**LOC100813273 (40S ribosomal protein S3a), Glycine max**

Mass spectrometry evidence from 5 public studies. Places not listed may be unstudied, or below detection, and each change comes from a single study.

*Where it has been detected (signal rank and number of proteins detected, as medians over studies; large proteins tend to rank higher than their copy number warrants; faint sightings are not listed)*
radicle | rank 64 of 3100 (1 study)
root | rank 120 of 5500 (1 study)
alternative protein food | rank 190 of 4300 (1 study)
leaf | rank 350 of 1400 (2 studies, 190 to 500)
leaf (Glycine max with Tetranychus urticae) | rank 570 of 840 (1 study)